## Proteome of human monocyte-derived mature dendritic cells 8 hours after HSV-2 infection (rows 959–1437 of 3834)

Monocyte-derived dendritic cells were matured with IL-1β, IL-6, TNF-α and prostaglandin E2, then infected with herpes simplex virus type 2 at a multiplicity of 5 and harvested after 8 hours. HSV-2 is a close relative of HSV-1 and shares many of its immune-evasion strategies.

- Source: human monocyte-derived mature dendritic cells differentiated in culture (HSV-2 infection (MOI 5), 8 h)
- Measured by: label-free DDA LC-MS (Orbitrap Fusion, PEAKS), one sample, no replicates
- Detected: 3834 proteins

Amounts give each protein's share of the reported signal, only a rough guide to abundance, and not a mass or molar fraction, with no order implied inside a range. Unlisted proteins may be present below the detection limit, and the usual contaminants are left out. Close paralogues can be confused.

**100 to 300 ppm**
gene name	organism
AARS1	Homo sapiens
ABCF3	Homo sapiens
ABRACL	Homo sapiens
ACADM	Homo sapiens
ACE	Homo sapiens
ACIN1	Homo sapiens
ACOT7	Homo sapiens
ACSL3	Homo sapiens
ACTR1B	Homo sapiens
ALCAM	Homo sapiens
ALDH16A1	Homo sapiens
ALDH3A2	Homo sapiens
ALOX5	Homo sapiens
AMPD2	Homo sapiens
ANKFY1	Homo sapiens
ANP32E	Homo sapiens
AP1G1	Homo sapiens
AP2S1	Homo sapiens
AP3B1	Homo sapiens
APBB1IP	Homo sapiens
API5	Homo sapiens
APOBR	Homo sapiens
ARAP1	Homo sapiens
ARF1	Homo sapiens
ARF6	Homo sapiens
ARHGEF7	Homo sapiens
ARL8A	Homo sapiens
ASMTL	Homo sapiens
ATP13A1	Homo sapiens
ATP2A3	Homo sapiens
ATP6V1D	Homo sapiens
ATP6V1F	Homo sapiens
BTF3L4	Homo sapiens
BUB3	Homo sapiens
CBR3	Homo sapiens
CCAR2	Homo sapiens
CCDC6	Homo sapiens
CCR7	Homo sapiens
CD276	Homo sapiens
CD81	Homo sapiens
CDC42SE2	Homo sapiens
CDKN2AIP	Homo sapiens
CHMP5	Homo sapiens
CHORDC1	Homo sapiens
CIAO1	Homo sapiens
CISD2	Homo sapiens
CLTB	Homo sapiens
CMTM6	Homo sapiens
COLGALT1	Homo sapiens
COPS3	Homo sapiens
CPNE1	Homo sapiens
CPNE3	Homo sapiens
CPSF6	Homo sapiens
CSE1L	Homo sapiens
CSF2RA	Homo sapiens
CSRP1	Homo sapiens
CTBP1	Homo sapiens
CTSH	Homo sapiens
CTSL	Homo sapiens
CYB5B	Homo sapiens
CYC1	Homo sapiens
DCK	Homo sapiens
DDAH2	Homo sapiens
DDX23	Homo sapiens
DDX5	Homo sapiens
DEK	Homo sapiens
DHCR24	Homo sapiens
DLAT	Homo sapiens
DNAJA2	Homo sapiens
DNPEP	Homo sapiens
DNPH1	Homo sapiens
DOCK2	Homo sapiens
DOK2	Homo sapiens
DRAP1	Homo sapiens
DSTN	Homo sapiens
DUSP3	Homo sapiens
ECI1	Homo sapiens
EFTUD2	Homo sapiens
EIF2S2	Homo sapiens
EIF2S3	Homo sapiens
EIF3C	Homo sapiens
EIF3G	Homo sapiens
EIF3H	Homo sapiens
EIF3K	Homo sapiens
EIF3M	Homo sapiens
EIF4A2	Homo sapiens
EIF4A3	Homo sapiens
EIF4B	Homo sapiens
EIF5	Homo sapiens
ELMO1	Homo sapiens
ELOB	Homo sapiens
EMD	Homo sapiens
ENSA	Homo sapiens
F8W031	Homo sapiens
FAU	Homo sapiens
FDFT1	Homo sapiens
FIS1	Homo sapiens
FKBP15	Homo sapiens
FMNL1	Homo sapiens
G3BP1	Homo sapiens
G3BP2	Homo sapiens
GALK1	Homo sapiens
GARS1	Homo sapiens
GART	Homo sapiens
GBP1	Homo sapiens
GET3	Homo sapiens
gH	Human herpesvirus 1
gI	Human herpesvirus 1
GIMAP4	Homo sapiens
GIT1	Homo sapiens
GLRX3	Homo sapiens
GMPPB	Homo sapiens
GNAQ	Homo sapiens
GNAS	Homo sapiens
GPD1L	Homo sapiens
GPD2	Homo sapiens
GPNMB	Homo sapiens
GPR183	Homo sapiens
GPX4	Homo sapiens
GRAMD1A	Homo sapiens
H0YHG0	Homo sapiens
HADH	Homo sapiens
HAGH	Homo sapiens
HEBP2	Homo sapiens
HIBADH	Homo sapiens
HKDC1	Homo sapiens
HMGCL	Homo sapiens
HMOX2	Homo sapiens
HN1L	Homo sapiens
HNRNPUL1	Homo sapiens
HSDL2	Homo sapiens
HTATIP2	Homo sapiens
HUWE1	Homo sapiens
HVCN1	Homo sapiens
IAH1	Homo sapiens
IARS	Homo sapiens
ICP0	Human herpesvirus 1
ICP22	Human herpesvirus 1
IDH3G	Homo sapiens
IL16	Homo sapiens
IPO7	Homo sapiens
ISG20	Homo sapiens
ITPA	Homo sapiens
ITPK1	Homo sapiens
KHDRBS1	Homo sapiens
KIAA0513	Homo sapiens
KIAA1671	Homo sapiens
KIF13B	Homo sapiens
KIF2A	Homo sapiens
KLC1	Homo sapiens
KPNA4	Homo sapiens
KTN1	Homo sapiens
LAMP2	Homo sapiens
LARS1	Homo sapiens
LIMS1	Homo sapiens
LMNB2	Homo sapiens
LONP1	Homo sapiens
LPP	Homo sapiens
LRPPRC	Homo sapiens
LSM2	Homo sapiens
LSM6	Homo sapiens
MALT1	Homo sapiens
MAPK13	Homo sapiens
MARS1	Homo sapiens
MCTS1	Homo sapiens
MESD	Homo sapiens
MGST3	Homo sapiens
MOB3A	Homo sapiens
MTAP	Homo sapiens
MTHFD2	Homo sapiens
MYADM	Homo sapiens
MYO18A	Homo sapiens
MYO9B	Homo sapiens
MYOF	Homo sapiens
NDUFA13	Homo sapiens
NDUFB10	Homo sapiens
NDUFS1	Homo sapiens
NDUFV1	Homo sapiens
NIPSNAP2	Homo sapiens
NIPSNAP3A	Homo sapiens
NMT1	Homo sapiens
NSDHL	Homo sapiens
NSUN2	Homo sapiens
NUDT21	Homo sapiens
NUP107	Homo sapiens
NUP133	Homo sapiens
OGFR	Homo sapiens
OLA1	Homo sapiens
OSGEP	Homo sapiens
PACS1	Homo sapiens
PAICS	Homo sapiens
PARVG	Homo sapiens
PBX2	Homo sapiens
PCK2	Homo sapiens
PCNP	Homo sapiens
PDAP1	Homo sapiens
PDCD5	Homo sapiens
PDCL3	Homo sapiens
PDLIM5	Homo sapiens
PEPD	Homo sapiens
PFDN2	Homo sapiens
PFDN6	Homo sapiens
PGRMC1	Homo sapiens
PGRMC2	Homo sapiens
PHB1	Homo sapiens
PLCG2	Homo sapiens
PLEKHO2	Homo sapiens
PNPLA6	Homo sapiens
POLR2C	Homo sapiens
POR	Homo sapiens
PPIF	Homo sapiens
PPM1A	Homo sapiens
PPM1F	Homo sapiens
PPP1R14A	Homo sapiens
PPP1R2	Homo sapiens
PRDX4	Homo sapiens
PRKAR2A	Homo sapiens
PRPF8	Homo sapiens
PSAT1	Homo sapiens
PSMB6	Homo sapiens
PSMB7	Homo sapiens
PSMC1	Homo sapiens
PSMC4	Homo sapiens
PSMD11	Homo sapiens
PSMD14	Homo sapiens
PSMD8	Homo sapiens
PTBP3	Homo sapiens
PYGL	Homo sapiens
PYM1	Homo sapiens
RAB18	Homo sapiens
RAB9A	Homo sapiens
RALB	Homo sapiens
RANGAP1	Homo sapiens
RAP2B	Homo sapiens
RARS1	Homo sapiens
RDH11	Homo sapiens
RELA	Homo sapiens
RPL23	Homo sapiens
RPL26	Homo sapiens
RPL8	Homo sapiens
RPS21	Homo sapiens
RPS23	Homo sapiens
RPS6	Homo sapiens
RRAGA	Homo sapiens
RTRAF	Homo sapiens
RUFY1	Homo sapiens
RUVBL1	Homo sapiens
SAR1A	Homo sapiens
SCAMP2	Homo sapiens
SCAMP3	Homo sapiens
SCPEP1	Homo sapiens
SDF2L1	Homo sapiens
SDHB	Homo sapiens
SEC24C	Homo sapiens
SEC31A	Homo sapiens
SEC61A1	Homo sapiens
SERPINB10	Homo sapiens
SF1	Homo sapiens
SF3A1	Homo sapiens
SF3A3	Homo sapiens
SF3B1	Homo sapiens
SF3B3	Homo sapiens
SGTA	Homo sapiens
SH3KBP1	Homo sapiens
SHMT2	Homo sapiens
SKAP2	Homo sapiens
SLC3A2	Homo sapiens
SLC44A1	Homo sapiens
SMAP	Homo sapiens
SNRPA1	Homo sapiens
SNU13	Homo sapiens
SNX1	Homo sapiens
SNX11	Homo sapiens
SNX3	Homo sapiens
SNX6	Homo sapiens
SPN	Homo sapiens
SSR4	Homo sapiens
STAT1	Homo sapiens
STAT3	Homo sapiens
STAT6	Homo sapiens
STK10	Homo sapiens
STT3A	Homo sapiens
STX12	Homo sapiens
SUCLA2	Homo sapiens
SULT1A1	Homo sapiens
SYK	Homo sapiens
TAMALIN	Homo sapiens
TAP2	Homo sapiens
TARS1	Homo sapiens
TES	Homo sapiens
TFG	Homo sapiens
THEMIS2	Homo sapiens
TKFC	Homo sapiens
TMED7	Homo sapiens
TMEM205	Homo sapiens
TMEM33	Homo sapiens
TNFAIP2	Homo sapiens
TOM1	Homo sapiens
TOMM34	Homo sapiens
TPD52L2	Homo sapiens
TRA2A	Homo sapiens
TRADD	Homo sapiens
TRIM25	Homo sapiens
TRMT6	Homo sapiens
TTLL12	Homo sapiens
TUBB2A	Homo sapiens
U2AF1	Homo sapiens
UBA6	Homo sapiens
UBAP2L	Homo sapiens
UBE2D1	Homo sapiens
UBE2I	Homo sapiens
UBE2K	Homo sapiens
UBE2Z	Homo sapiens
UBR4	Homo sapiens
UL13	Human herpesvirus 1
UPP1	Homo sapiens
US12	Human herpesvirus 1
US3	Human herpesvirus 1
USP5	Homo sapiens
USP7	Homo sapiens
USP8	Homo sapiens
VAMP3	Homo sapiens
VDAC1	Homo sapiens
VPS4B	Homo sapiens
VTA1	Homo sapiens
WASF2	Homo sapiens
WDFY4	Homo sapiens
ZMPSTE24	Homo sapiens
ZNF598	Homo sapiens

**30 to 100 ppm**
gene	matched species
ABCF1	Homo sapiens
ACAA1	Homo sapiens
ACOT13	Homo sapiens
ACSF2	Homo sapiens
ACTL6A	Homo sapiens
ADSS2	Homo sapiens
ANKRD44	Homo sapiens
AP2A2	Homo sapiens
AP3S1	Homo sapiens
ATG7	Homo sapiens
ATP11A	Homo sapiens
ATP1B1	Homo sapiens
ATP6V1C1	Homo sapiens
BRK1	Homo sapiens
BROX	Homo sapiens
C17orf62	Homo sapiens
CAB39	Homo sapiens
CAPRIN1	Homo sapiens
CCDC47	Homo sapiens
CCT3	Homo sapiens
CD58	Homo sapiens
CHP1	Homo sapiens
CIRBP	Homo sapiens
CNBP	Homo sapiens
CRYZ	Homo sapiens
CTNNA1	Homo sapiens
CVC1	Human herpesvirus 1
DCUN1D1	Homo sapiens
DERA	Homo sapiens
DIABLO	Homo sapiens
DNAJC7	Homo sapiens
DOCK5	Homo sapiens
DOCK8	Homo sapiens
DPP9	Homo sapiens
ECHDC1	Homo sapiens
EDF1	Homo sapiens
EHHADH	Homo sapiens
EIF5B	Homo sapiens
EPHX1	Homo sapiens
EPPK1	Homo sapiens
ERGIC1	Homo sapiens
FAM120A	Homo sapiens
FAT4	Homo sapiens
FLNB	Homo sapiens
GAK	Homo sapiens
GCLC	Homo sapiens
GNPDA1	Homo sapiens
GOLGA5	Homo sapiens
GSS	Homo sapiens
HBS1L	Homo sapiens
HCK	Homo sapiens
HDAC2	Homo sapiens
HINT2	Homo sapiens
HMGB3	Homo sapiens
HMOX1	Homo sapiens
HNMT	Homo sapiens
HSPE1-MOB4	Homo sapiens
IER3IP1	Homo sapiens
ILK	Homo sapiens
INF2	Homo sapiens
INPP5D	Homo sapiens
IPO9	Homo sapiens
IQGAP2	Homo sapiens
ISOC2	Homo sapiens
ITGA5	Homo sapiens
KYAT3	Homo sapiens
LBR	Homo sapiens
LRRC47	Homo sapiens
LUC7L2	Homo sapiens
MBNL1	Homo sapiens
MOGS	Homo sapiens
MTCH2	Homo sapiens
NCF1C	Homo sapiens
NDE1	Homo sapiens
NDUFA9	Homo sapiens
NGLY1	Homo sapiens
NPLOC4	Homo sapiens
NR4A3	Homo sapiens
NRBP1	Homo sapiens
NUCB1	Homo sapiens
NUFIP2	Homo sapiens
PABPN1	Homo sapiens
PADI2	Homo sapiens
PC	Homo sapiens
PDCD4	Homo sapiens
PDCD6	Homo sapiens
PDS5B	Homo sapiens
PEX19	Homo sapiens
PFDN5	Homo sapiens
PIN1	Homo sapiens
PMM2	Homo sapiens
PPCS	Homo sapiens
PPP1R12A	Homo sapiens
PPP1R9B	Homo sapiens
PPP6C	Homo sapiens
PRAM1	Homo sapiens
PREX1	Homo sapiens
PRRC1	Homo sapiens
PSMD10	Homo sapiens
PSMD5	Homo sapiens
PTPN9	Homo sapiens
PTPRJ	Homo sapiens
RAB31	Homo sapiens
RAB32	Homo sapiens
RAB7B	Homo sapiens
RABEPK	Homo sapiens
RAD23A	Homo sapiens
RBM39	Homo sapiens
RECQL	Homo sapiens
RHOC	Homo sapiens
RHOF	Homo sapiens
RP1	Homo sapiens
RP2	Homo sapiens
RPL37A	Homo sapiens
RPS6KA3	Homo sapiens
RTN4	Homo sapiens
SEC23B	Homo sapiens
SEC23IP	Homo sapiens
SEMA7A	Homo sapiens
SFXN3	Homo sapiens
SMAP1	Homo sapiens
SMAP2	Homo sapiens
SMS	Homo sapiens
SNAP23	Homo sapiens
SPINT1	Homo sapiens
SRPRA	Homo sapiens
SRRM2	Homo sapiens
SRRT	Homo sapiens
SSR3	Homo sapiens
STK24	Homo sapiens
STT3B	Homo sapiens
STX4	Homo sapiens
SUCLG2	Homo sapiens
SYPL1	Homo sapiens
TBC1D4	Homo sapiens
TECR	Homo sapiens
TIMM13	Homo sapiens
TM9SF2	Homo sapiens
TMCO1	Homo sapiens
TMED5	Homo sapiens
TMEM109	Homo sapiens
TOP1	Homo sapiens
TOR1AIP1	Homo sapiens
TSFM	Homo sapiens
UBA2	Homo sapiens
UBE2M	Homo sapiens
UBE2V2	Homo sapiens
VBP1	Homo sapiens
VDAC2	Homo sapiens
WNK1	Homo sapiens